Title: Isocitrate dehydrogenase [NAD] subunit alpha, mitochondrial (IDH3A), Bos taurus

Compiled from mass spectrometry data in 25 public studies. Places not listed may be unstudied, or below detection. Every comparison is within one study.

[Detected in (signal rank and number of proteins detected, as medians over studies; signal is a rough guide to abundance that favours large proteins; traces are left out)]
granulosa cells	rank 69 of 4100 (1 study)
endometrial epithelial cells	rank 94 of 1700 (1 study)
MDBK cells (Bos taurus with Caprine alphaherpesvirus 1)	rank 180 of 3100 (1 study)
arcuate nucleus	rank 220 of 4300 (1 study)
MDBK cells	rank 190 of 3100 (1 study)
cerebral cortex	rank 130 of 1200 (1 study)
4-6 cell embryo	rank 160 of 1600 (1 study)
myoblasts	rank 320 of 4800 (1 study)
sperm	rank 220 of 1700 (3 studies, 220 to 240)
blastocyst	rank 240 of 2200 (2 studies, 190 to 300)
cumulus cells	rank 250 of 2100 (1 study)
embryo	rank 250 of 1700 (1 study)
8-12 cell embryo	rank 300 of 1600 (1 study)
longissimus thoracis muscle	rank 190 of 600 (1 study)
skeletal muscle	rank 240 of 940 (1 study)
testis	rank 550 of 4400 (1 study)
anterior pituitary	rank 550 of 3800 (1 study)
oocytes	rank 260 of 700 (2 studies, 180 to 340)
corpus luteum	rank 480 of 1700 (1 study)
kidney	rank 1300 of 5200 (1 study)
submandibular gland	rank 1100 of 3100 (1 study)
rumen epithelium	rank 1200 of 3000 (1 study)

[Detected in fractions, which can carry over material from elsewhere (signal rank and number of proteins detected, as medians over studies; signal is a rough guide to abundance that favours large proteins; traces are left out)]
heart, mitochondria	rank 130 of 3500 (1 study)
rod outer segments, membranes	rank 480 of 2900 (1 study)

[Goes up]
primary bovine myoblast lines derived from skeletal muscle and expanded in culture | conventional differentiation medium vs undifferentiated myoblasts in myoblast medium | 1.7× (n=2)